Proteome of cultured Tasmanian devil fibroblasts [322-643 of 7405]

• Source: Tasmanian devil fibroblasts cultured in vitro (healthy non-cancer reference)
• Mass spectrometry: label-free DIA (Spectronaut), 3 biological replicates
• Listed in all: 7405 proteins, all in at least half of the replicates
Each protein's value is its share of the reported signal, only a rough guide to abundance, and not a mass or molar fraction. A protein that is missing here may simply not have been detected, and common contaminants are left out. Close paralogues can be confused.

• LOC100916712 – Actin gamma 1 — 0.044%
• ATP2A1 – Calcium-transporting ATPase — 0.044%
• PSMB1 – Proteasome subunit beta — 0.044%
• PSMD14 – Proteasome 26S subunit, non-ATPase 14 — 0.044%
• C1QBP – Complement component 1 Q subcomponent-binding protein, mitochondrial — 0.044%
• KPNB1 – Karyopherin subunit beta 1 — 0.043%
• SUMO2 – Ubiquitin-like domain-containing protein — 0.043%
• GDI2 – Rab GDP dissociation inhibitor — 0.043%
• ACTR3 – Uncharacterized protein — 0.043%
• CAPN2 – Calpain 2 — 0.043%
• FDPS – Farnesyl pyrophosphate synthase — 0.042%
• YWHAH – Tyrosine 3-monooxygenase/tryptophan 5-monooxygenase activation protein eta — 0.042%
• GLUD1 – glutamate dehydrogenase — 0.042%
• ARPC3 – Actin-related protein 2/3 complex subunit 3 — 0.042%
• PLOD2 – procollagen-lysine 5-dioxygenase — 0.042%
• RPS6 – 40S ribosomal protein S6 — 0.042%
• RND1 – peptidylprolyl isomerase — 0.041%
• CCT7 – T-complex protein 1 subunit eta — 0.041%
• COPB2 – Coatomer subunit beta' — 0.041%
• DPP3 – Dipeptidyl peptidase 3 — 0.041%
• AARS – Alanine--tRNA ligase — 0.04%
• LGALS3 – Galectin — 0.04%
• ATP5F1C – ATP synthase subunit gamma — 0.04%
• LRRC15 – Leucine rich repeat containing 15 — 0.04%
• UCKL1 – Uridine-cytidine kinase — 0.04%
• EIF2A – Eukaryotic translation initiation factor 2A — 0.04%
• CCT2 – T-complex protein 1 subunit beta — 0.04%
• PSMC3 – Proteasome 26S subunit, ATPase 3 — 0.04%
• MACROH2A1 – MacroH2A.1 histone — 0.039%
• PSMA6 – Proteasome subunit alpha type — 0.039%
• ARCN1 – Coatomer subunit delta — 0.039%
• NACA – NAC-A/B domain-containing protein — 0.039%
• LASP1 – LIM and SH3 domain protein 1 — 0.039%
• TXNL1 – Thioredoxin like 1 — 0.039%
• RAB7A – RAB7A, member RAS oncogene family — 0.039%
• LOC100919227 – Ubiquinol-cytochrome c reductase core protein 1 — 0.039%
• AHCYL1 – Adenosylhomocysteinase like 1 — 0.038%
• CLTA – Clathrin light chain — 0.038%
• CSTB – Cystatin B — 0.038%
• STT3A – dolichyl-diphosphooligosaccharide--protein glycotransferase — 0.038%
• ZYX – Zyxin — 0.038%
• LOC100921220 – Myosin heavy chain 1 — 0.038%
• AP2M1 – AP-2 complex subunit mu — 0.038%
• ELOB – Ubiquitin-like domain-containing protein — 0.038%
• ARPC2 – Arp2/3 complex 34 kDa subunit — 0.037%
• SEC61A1 – SEC61 translocon subunit alpha 1 — 0.037%
• POMK – Protein O-mannose kinase — 0.037%
• ATP5PB – ATP synthase subunit b — 0.037%
• SURF4 – Surfeit locus protein 4 — 0.037%
• LOC100919222 – Aldehyde dehydrogenase domain-containing protein — 0.037%
• YWHAB – Tyrosine 3-monooxygenase/tryptophan 5-monooxygenase activation protein beta — 0.037%
• OGT – UDP-N-acetylglucosamine--peptide N-acetylglucosaminyltransferase 110 kDa subunit — 0.037%
• ACO2 – Aconitate hydratase, mitochondrial — 0.037%
• HK1 – hexokinase — 0.037%
• PPP2R1A – Protein phosphatase 2 scaffold subunit Aalpha — 0.037%
• LOC100918187 – Eukaryotic translation initiation factor 3 subunit C — 0.037%
• HNRNPM – Heterogeneous nuclear ribonucleoprotein M — 0.037%
• RPS21 – 40S ribosomal protein S21 — 0.036%
• NARS1 – asparagine--tRNA ligase — 0.036%
• SUB1 – Activated RNA polymerase II transcriptional coactivator p15 — 0.036%
• CACYBP – Calcyclin-binding protein — 0.036%
• PSMA1 – Proteasome subunit alpha type — 0.036%
• APC – APC regulator of WNT signaling pathway — 0.036%
• COPB1 – Coatomer subunit beta — 0.036%
• AP2A2 – AP-2 complex subunit alpha — 0.036%
• TUBB6 – Tubulin beta chain — 0.036%
• OSTC – Oligosaccharyltransferase complex subunit — 0.035%
• LOC100925873 – Globin family profile domain-containing protein — 0.035%
• A0A7N4PT94 – Ribosomal protein L36a — 0.035%
• HNRNPH3 – Heterogeneous nuclear ribonucleoprotein H3 — 0.035%
• UBE2V1 – Ubiquitin conjugating enzyme E2 V1 — 0.035%
• CTSB – Cathepsin B — 0.035%
• DUSP15 – Dual specificity phosphatase 15 — 0.035%
• G6PD – Glucose-6-phosphate 1-dehydrogenase — 0.035%
• PDHA1 – Pyruvate dehydrogenase E1 component subunit alpha — 0.035%
• HNRNPC – Heterogeneous nuclear ribonucleoprotein C — 0.035%
• CS – Citrate synthase — 0.035%
• TMEM43 – Transmembrane protein 43 — 0.035%
• TLR9 – TIR domain-containing protein — 0.035%
• PGM1 – phosphoglucomutase (alpha-D-glucose-1,6-bisphosphate-dependent) — 0.034%
• RANBP1 – RAN binding protein 1 — 0.034%
• G3VRA8 – Small ribosomal subunit protein uS17 N-terminal domain-containing protein — 0.034%
• HMGB3 – High mobility group box 3 — 0.034%
• PSAT1 – Phosphoserine aminotransferase — 0.034%
• MPZ – Myelin protein P0 — 0.034%, found in 2 of 3
• MOGS – Mannosyl-oligosaccharide glucosidase — 0.034%
• DDX17 – RNA helicase — 0.034%
• CD63 – Tetraspanin — 0.034%
• LOC100914215 – Histone H2A — 0.034%
• ACTR2 – Actin related protein 2 — 0.034%
• LPP – LIM domain containing preferred translocation partner in lipoma — 0.034%
• ARL6IP5 – PRA1 family protein — 0.033%
• PSMA7 – Proteasome subunit alpha type — 0.033%
• UPP1 – Uridine phosphorylase — 0.033%
• HM13 – Histocompatibility minor 13 — 0.033%
• NSF – Vesicle-fusing ATPase — 0.033%
• RPL21 – 60S ribosomal protein L21 — 0.033%
• LOC105751046 – 40S ribosomal protein S27 — 0.033%
• TMED10 – Transmembrane p24 trafficking protein 10 — 0.033%
• SEPTIN2 – Septin — 0.033%
• PHGDH – D-3-phosphoglycerate dehydrogenase — 0.033%
• HMGN1 – High mobility group nucleosome binding domain 1 — 0.033%
• CMPK1 – UMP-CMP kinase — 0.033%
• SEPTIN9 – Septin 9 — 0.033%
• TENM1 – Teneurin transmembrane protein 1 — 0.033%, found in 2 of 3
• TUFM – Elongation factor Tu — 0.033%
• U2AF2 – Splicing factor U2AF subunit — 0.033%
• PRMT1 – Protein arginine methyltransferase 1 — 0.032%
• BZW1 – W2 domain-containing protein — 0.032%
• DEK – DEK proto-oncogene — 0.032%
• PDAP1 – PDGFA associated protein 1 — 0.032%
• ST13 – STI1 domain-containing protein — 0.032%
• FKBP9 – peptidylprolyl isomerase — 0.032%
• ILK – Integrin-linked protein kinase — 0.032%
• WDR1 – WD repeat domain 1 — 0.032%
• RCN1 – Reticulocalbin 1 — 0.031%
• LRPAP1 – LDL receptor related protein associated protein 1 — 0.031%
• SHMT2 – Serine hydroxymethyltransferase — 0.031%
• BCAP31 – B-cell receptor-associated protein — 0.031%
• COPG1 – Coatomer subunit gamma — 0.031%
• YBX1 – Y-box binding protein 1 — 0.031%
• LOC100918961 – Aldehyde dehydrogenase domain-containing protein — 0.031%
• ACTL6A – Actin like 6A — 0.031%
• LAMP1 – Lysosomal associated membrane protein 1 — 0.031%
• UGDH – UDP-glucose 6-dehydrogenase — 0.031%
• HDGF – Heparin binding growth factor — 0.031%
• GLIPR2 – SCP domain-containing protein — 0.031%
• MYBBP1A – MYB binding protein 1a — 0.03%
• B4GAT1 – Beta-1,4-glucuronyltransferase 1 — 0.03%
• LOC100924697 – RAB2A, member RAS oncogene family — 0.03%
• TLN2 – Talin 2 — 0.03%
• PSMA3 – Proteasome subunit alpha type — 0.03%
• THBS1 – Thrombospondin 1 — 0.03%
• TXNDC17 – Thioredoxin domain-containing protein 17 — 0.03%
• U2AF1 – U2 small nuclear RNA auxiliary factor 1 — 0.03%
• ITGA5 – Integrin subunit alpha 5 — 0.03%
• HMGB2 – High mobility group box 2 — 0.03%
• SRSF7 – Serine and arginine rich splicing factor 7 — 0.03%
• HNRNPD – RRM domain-containing protein — 0.03%
• RAD23B – UV excision repair protein RAD23 — 0.03%
• LOC100924919 – 40S ribosomal protein S4 — 0.03%
• PSMC1 – Proteasome 26S subunit, ATPase 1 — 0.03%
• ANXA4 – Annexin — 0.029%
• SPARC – SPARC — 0.029%
• CHID1 – GH18 domain-containing protein — 0.029%
• LOC100920900 – Sushi domain-containing protein — 0.029%
• PSMD3 – Proteasome 26S subunit, non-ATPase 3 — 0.029%
• GOT1 – Aspartate aminotransferase — 0.029%
• PYGL – Alpha-1,4 glucan phosphorylase — 0.029%
• SLC3A2 – Solute carrier family 3 member 2 — 0.029%
• DNAJB11 – J domain-containing protein — 0.029%
• SPTAN1 – Spectrin alpha, non-erythrocytic 1 — 0.029%
• PLOD3 – procollagen-lysine 5-dioxygenase — 0.029%
• PTBP1 – Polypyrimidine tract-binding protein 1 — 0.029%
• SPCS3 – Signal peptidase complex subunit 3 — 0.029%
• GNAI2 – G protein subunit alpha i2 — 0.029%
• SNTB2 – Syntrophin beta 2 — 0.029%
• GALK1 – Galactokinase 1 — 0.028%
• THY1 – Thy-1 cell surface antigen — 0.028%
• AK2 – Adenylate kinase 2 — 0.028%
• IDH1 – Isocitrate dehydrogenase — 0.028%
• EIF4G1 – Eukaryotic translation initiation factor 4 gamma 1 — 0.028%
• PSMA8 – Proteasome subunit alpha type — 0.028%
• IDH3A – Isocitrate dehydrogenase — 0.028%
• RBBP4 – Histone-binding protein RBBP4 N-terminal domain-containing protein — 0.028%
• COX4I1 – Cytochrome c oxidase subunit 4 — 0.028%
• ACSS2 – propionate--CoA ligase — 0.028%
• SRSF2 – RRM domain-containing protein — 0.028%
• SPTBN1 – Spectrin beta chain — 0.028%
• ARPC1B – Actin-related protein 2/3 complex subunit — 0.028%
• ATIC – Bifunctional purine biosynthesis protein ATIC — 0.028%
• PRDX2 – Peroxiredoxin 2 — 0.028%
• CNBP – CCHC-type zinc finger nucleic acid binding protein — 0.028%
• RPS29 – Small ribosomal subunit protein uS14 — 0.028%
• HSPA4L – Heat shock protein family A (Hsp70) member 4 like — 0.028%
• FKBP10 – peptidylprolyl isomerase — 0.027%
• UBE2M – Ubiquitin conjugating enzyme E2 M — 0.027%
• LOC100919695 – EF-hand domain-containing protein — 0.027%
• ATP6V1A – H(+)-transporting two-sector ATPase — 0.027%
• SNX3 – Sorting nexin-3 — 0.027%
• TARS1 – threonine--tRNA ligase — 0.027%
• TPT1 – TCTP domain-containing protein — 0.027%
• ERP44 – Endoplasmic reticulum protein 44 — 0.027%
• CDC42 – Cell division control protein 42 homolog — 0.027%
• PCNA – Proliferating cell nuclear antigen — 0.027%
• IDH2 – Isocitrate dehydrogenase — 0.027%
• CTBP1 – C-terminal binding protein 1 — 0.027%
• TPD52L2 – TPD52 like 2 — 0.027%
• IARS1 – isoleucine--tRNA ligase — 0.027%
• SEC61G – Protein transport protein Sec61 subunit gamma — 0.027%
• EIF6 – Eukaryotic translation initiation factor 6 — 0.026%
• PSMA2 – Proteasome subunit alpha type — 0.026%
• LRP1 – LDL receptor related protein 1 — 0.026%
• EIF3A – Eukaryotic translation initiation factor 3 subunit A — 0.026%
• SSR3 – Translocon-associated protein subunit gamma — 0.026%
• LOC100920969 – Carbonyl reductase (NADPH) — 0.026%
• MATR3 – Matrin 3 — 0.026%
• HCLS1 – Hematopoietic cell-specific Lyn substrate 1 — 0.026%
• GDI1 – Rab GDP dissociation inhibitor — 0.026%
• SLC25A11 – Solute carrier family 25 member 11 — 0.026%
• PAICS – Phosphoribosylaminoimidazole carboxylase — 0.026%
• FHL3 – Four and a half LIM domains 3 — 0.026%
• DAD1 – Dolichyl-diphosphooligosaccharide--protein glycosyltransferase subunit DAD1 — 0.026%
• SRSF6 – RRM domain-containing protein — 0.026%
• DDX1 – ATP-dependent RNA helicase — 0.026%
• TAX1BP3 – PDZ domain-containing protein — 0.026%
• LOC100930436 – Alpha-aspartyl dipeptidase — 0.026%
• SARS1 – serine--tRNA ligase — 0.026%
• VARS1 – Valine--tRNA ligase — 0.026%
• LOC100915796 – Uncharacterized protein — 0.026%
• CAND1 – Cullin associated and neddylation dissociated 1 — 0.026%
• MAP4 – Microtubule-associated protein — 0.026%
• PA2G4 – Proliferation-associated 2G4 — 0.026%
• MAPRE1 – Microtubule associated protein RP/EB family member 1 — 0.025%
• TOR1AIP1 – Torsin 1A interacting protein 1 — 0.025%
• EIF3G – Eukaryotic translation initiation factor 3 subunit G — 0.025%
• RAB2A – RAB2A, member RAS oncogene family — 0.025%
• PLS1 – Plastin 1 — 0.025%
• FAM120A – Family with sequence similarity 120A — 0.025%
• LAMC1 – Laminin subunit gamma 1 — 0.025%
• FKBP4 – peptidylprolyl isomerase — 0.025%
• AP1B1 – Adaptor related protein complex 1 subunit beta 1 — 0.025%
• EIF2S2 – Eukaryotic translation initiation factor 2 subunit beta — 0.025%
• HADHB – Hydroxyacyl-CoA dehydrogenase trifunctional multienzyme complex subunit beta — 0.025%
• MARCKS – Myristoylated alanine rich protein kinase C substrate — 0.025%
• EIF5 – Eukaryotic translation initiation factor 5 — 0.025%
• SLC25A1 – Solute carrier family 25 member 1 — 0.025%
• HPRT1 – Hypoxanthine phosphoribosyltransferase — 0.025%
• ARL8A – ADP ribosylation factor like GTPase 8A — 0.025%
• CORO6 – Coronin — 0.025%
• RSU1 – Ras suppressor protein 1 — 0.024%
• SPCS2 – Signal peptidase complex subunit 2 — 0.024%
• SRI – Sorcin — 0.024%
• PPP1R7 – Protein phosphatase 1 regulatory subunit 7 — 0.024%
• DYNC1H1 – Dynein cytoplasmic 1 heavy chain 1 — 0.024%
• OAT – Ornithine aminotransferase — 0.024%
• MTHFD1 – C-1-tetrahydrofolate synthase, cytoplasmic — 0.024%
• ACLY – ATP-citrate synthase — 0.024%
• COPE – Coatomer subunit epsilon — 0.024%
• PSMC2 – Proteasome 26S subunit, ATPase 2 — 0.024%
• USO1 – USO1 vesicle transport factor — 0.024%
• RNPEP – Arginyl aminopeptidase — 0.024%
• ARL3 – ADP ribosylation factor like GTPase 3 — 0.024%
• EHD4 – EH domain containing 4 — 0.024%
• LOC116419324 – T-complex protein 1 subunit epsilon — 0.024%
• TOP1 – DNA topoisomerase I — 0.024%
• NAP1L1 – Nucleosome assembly protein 1 like 1 — 0.024%
• EIF4B – Eukaryotic translation initiation factor 4B — 0.024%
• ACP1 – Low molecular weight phosphotyrosine protein phosphatase — 0.024%
• ABCF1 – ATP binding cassette subfamily F member 1 — 0.024%
• PSMC5 – Proteasome 26S subunit, ATPase 5 — 0.024%
• DLST – Dihydrolipoyllysine-residue succinyltransferase component of 2-oxoglutarate dehydrogenase complex, mitochondrial — 0.024%
• PRDX4 – Peroxiredoxin 4 — 0.024%
• A0A7N4PI92 – L1 transposable element RRM domain-containing protein — 0.023%
• TUT4 – RNA uridylyltransferase — 0.023%
• CCT5 – T-complex protein 1 subunit epsilon — 0.023%
• A0A7N4PT11 – S-adenosyl-L-homocysteine hydrolase NAD binding domain-containing protein — 0.023%
• SERBP1 – SERPINE1 mRNA binding protein 1 — 0.023%
• EIF3B – Eukaryotic translation initiation factor 3 subunit B — 0.023%
• MYO5A – Myosin VA — 0.023%
• UGGT1 – UDP-glucose glycoprotein glucosyltransferase 1 — 0.023%
• PAFAH1B2 – SGNH hydrolase-type esterase domain-containing protein — 0.023%
• ACAT1 – Acetyl-CoA acetyltransferase 1 — 0.023%
• GMPS – GMP synthase (glutamine-hydrolyzing) — 0.023%
• PGRMC1 – Cytochrome b5 heme-binding domain-containing protein — 0.023%
• TM4SF1 – Transmembrane 4 L six family member 1 — 0.023%
• A0A7N4NKZ3 – Microtubule associated protein 4 — 0.023%
• PSMB6 – Proteasome subunit beta — 0.023%
• IPO5 – Importin 5 — 0.023%
• PDHB – Pyruvate dehydrogenase E1 component subunit beta — 0.023%
• UBE2I – UBC core domain-containing protein — 0.023%
• PBXIP1 – PBX homeobox interacting protein 1 — 0.023%
• SEC31A – SEC31 homolog A, COPII coat complex component — 0.023%
• RPS27L – 40S ribosomal protein S27 — 0.023%
• NUDC – Nuclear migration protein nudC — 0.023%
• ILF3 – Interleukin enhancer binding factor 3 — 0.023%
• EIF1AX – Eukaryotic translation initiation factor 4C — 0.023%
• FUBP1 – K Homology domain-containing protein — 0.023%
• PREP – Prolyl endopeptidase — 0.023%
• KHDRBS1 – KH RNA binding domain containing, signal transduction associated 1 — 0.023%
• ANXA11 – Annexin — 0.023%
• PDLIM4 – PDZ and LIM domain 4 — 0.023%
• MMP14 – Matrix metalloproteinase-14 — 0.022%
• ITGAV – Integrin subunit alpha V — 0.022%
• ETF1 – Eukaryotic peptide chain release factor subunit 1 — 0.022%
• SEC61A2 – SEC61 translocon subunit alpha 2 — 0.022%
• PSMD11 – Proteasome 26S subunit, non-ATPase 11 — 0.022%
• VAT1 – Vesicle amine transport 1 — 0.022%
• A0A7N4PF86 – 14-3-3 domain-containing protein — 0.022%
• TNS1 – Tensin 1 — 0.022%
• RTN4 – Reticulon — 0.022%
• PSMD13 – Proteasome 26S subunit, non-ATPase 13 — 0.022%
• DLAT – Acetyltransferase component of pyruvate dehydrogenase complex — 0.022%
• GAMT – guanidinoacetate N-methyltransferase — 0.022%
• MYDGF – Myeloid derived growth factor — 0.022%
• SSR4 – Translocon-associated protein subunit delta — 0.022%
• PHAF1 – Phagosome assembly factor 1 — 0.022%
• EIF3D – Eukaryotic translation initiation factor 3 subunit D — 0.022%
• ALDH18A1 – Delta-1-pyrroline-5-carboxylate synthase — 0.022%
• FERMT2 – FERM domain containing kindlin 2 — 0.022%
• RAB5C – RAB5C, member RAS oncogene family — 0.022%
• ATP5F1E – Uncharacterized protein — 0.022%
• DTYMK – dTMP kinase — 0.022%
• MANF – Mesencephalic astrocyte derived neurotrophic factor — 0.022%
• MAP2K1 – Mitogen-activated protein kinase kinase 1 — 0.022%
• RGS6 – Regulator of G protein signaling 6 — 0.022%, found in 2 of 3
• PALLD – Palladin, cytoskeletal associated protein — 0.022%
• PYGB – Alpha-1,4 glucan phosphorylase — 0.022%
• NUCB2 – EF-hand domain-containing protein — 0.021%
• FKBP2 – peptidylprolyl isomerase — 0.021%
• IMPDH2 – Inosine-5'-monophosphate dehydrogenase — 0.021%
• FXR1 – RNA-binding protein FXR1 — 0.021%
• LOC100922757 – Centromere protein U — 0.021%
• IPO7 – Importin 7 — 0.021%
• MMP2 – Matrix metallopeptidase 2 — 0.021%
• PSMB2 – Proteasome subunit beta — 0.021%
• ZMPSTE24 – CAAX prenyl protease — 0.021%
• PDCD6 – Programmed cell death 6 — 0.021%
• LOC100925005 – WD repeat domain 87 — 0.021%
• ACTR1B – Actin related protein 1B — 0.021%
• VPS35 – Vacuolar protein sorting-associated protein 35 — 0.021%
• VKORC1 – vitamin-K-epoxide reductase (warfarin-sensitive) — 0.021%